**Kazn – Kazrin, Mus musculus**

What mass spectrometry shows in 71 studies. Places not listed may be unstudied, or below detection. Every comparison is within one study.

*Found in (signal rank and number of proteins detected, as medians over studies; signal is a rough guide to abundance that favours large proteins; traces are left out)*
- primary neurons — #1400 of 9200 (1 study)
- thalamus — #2900 of 8800 (1 study)
- ventral tegmental area — #1900 of 3200 (1 study)
- corpus callosum — #2400 of 5100 (2 studies, 1200 to 3600)
- cortical neurons — #2900 of 6900 (3 studies, 2500 to 4300)
- prefrontal cortex — #2600 of 5700 (2 studies, 2300 to 2900)
- striatum — #2700 of 5700 (7 studies, 2200 to 3700)
- olfactory bulb — #2800 of 5200 (2 studies, 2500 to 3100)
- frontal cortex — #2900 of 5400 (2 studies, 2400 to 3400)
- hypothalamus — #3100 of 6300 (5 studies, 1900 to 4100)
- cerebral cortex — #3300 of 6800 (7 studies, 1600 to 4700)
- brain — #3400 of 6700 (17 studies, middle half 2500 to 3900)
- midbrain — #2900 of 5100 (1 study)
- cerebellum — #3600 of 6600 (5 studies, 2600 to 4000)
- kidney — #4300 of 8200 (2 studies, 3800 to 4700)
- sciatic nerve — #4000 of 7000 (3 studies, 3800 to 4800)
- cortical neurons (Mus musculus with West Nile virus) — #3400 of 4800 (1 study)
- nucleus accumbens — #3600 of 5400 (1 study)
- kidney tubules — #4100 of 6600 (1 study)
- hippocampus — #4000 of 6200 (6 studies, 2300 to 5100)
- dorsal root ganglion — #4600 of 7600 (2 studies, 2600 to 6600)
- liver — #6000 of 11000 (1 study)

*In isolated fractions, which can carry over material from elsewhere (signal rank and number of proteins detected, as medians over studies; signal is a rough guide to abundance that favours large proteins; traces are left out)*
- embryonic stem cells, chromatin — #670 of 7900 (1 study)
- brain microvessels, microvascular fragments — #960 of 9100 (1 study)

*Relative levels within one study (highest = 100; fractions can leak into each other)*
- brain 100, kidney 43, liver 23
- brain 100, kidney 49, lung 24
- tectum 100, striatum 86, olfactory bulb 84, frontal cortex 68, down to hippocampus 43

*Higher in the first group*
- kidney of 21-month-old male C57BL/6J mice | young plasma sEV injection vs PBS injection | 2.1x (n=4)

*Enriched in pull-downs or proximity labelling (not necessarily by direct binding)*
- immunoprecipitates from brain hemispheres of newborn (P0) mice | anti-MYT1L pull-down vs IgG control, in heterozygous Myt1l mutant mice | 30x (n=3)
- cerebral cortex of E18.5 mouse embryos | anti-Menin pull-down vs control IgG pull-down | quantified only in Menin IP (n=2)
- immunoprecipitates from mouse olfactory bulb extract | anti-α5 IP vs anti-Gria2/3 control IP | 3.3x (n=4)
- streptavidin pull-downs of APEX2-biotinylated proteins from the striatum of adult mice with Anxa1-Cre-targeted dopamine axons | Anxa1-Cre APEX2 pull-down vs Cre-negative control, Lrrk2 G2019S vehicle | quantified only in G2019S vehicle (n=3)

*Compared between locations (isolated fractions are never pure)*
- Mus musculus | dorsal spinal cord vs dorsal root ganglia | 2.3x higher (n=6)
- Mus musculus | kidney vs brain | 2.4x lower (n=2)
- Mus musculus | liver vs brain | 4.3x lower (n=2)

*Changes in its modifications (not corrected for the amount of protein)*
- S314 phosphorylation (Q69ZS8): cultured hippocampal neurons from mouse embryos (DIV21) | high KCl (56 mM, 5 min) vs low KCl (5.6 mM, 5 min) | 2x lower (n=4)
- S350 phosphorylation (Q69ZS8): mouse embryonic stem cells (E14TG2a) differentiated towards epiblast-like cells | 30 min of epiblast-like cell induction vs untreated | 3.3x lower (n=4)
- S350 phosphorylation (Q69ZS8): mouse embryonic stem cells (E14TG2a) differentiated towards epiblast-like cells | 72 h of epiblast-like cell induction vs untreated | 4.7x lower (n=4)
- S356 phosphorylation (Q69ZS8): mouse embryonic stem cells (E14TG2a) differentiated towards epiblast-like cells | 30 min of epiblast-like cell induction vs untreated | 2.7x lower (n=4)
- S356 phosphorylation (Q69ZS8): mouse embryonic stem cells (E14TG2a) differentiated towards epiblast-like cells | 1 h of epiblast-like cell induction vs untreated | 4.7x lower (n=4)
- S356 phosphorylation (Q69ZS8): mouse embryonic stem cells (E14TG2a) differentiated towards epiblast-like cells | 72 h of epiblast-like cell induction vs untreated | 4.3x lower (n=4)
- S715 phosphorylation (Q69ZS8): cultured hippocampal neurons from mouse embryos (DIV21) | high KCl (56 mM, 5 min) vs low KCl (5.6 mM, 5 min) | 3.1x higher (n=4)
- T337 phosphorylation (Q69ZS8): cultured hippocampal neurons from mouse embryos (DIV21) | high KCl (56 mM, 5 min) vs low KCl (5.6 mM, 5 min) | 1.5x lower (n=4)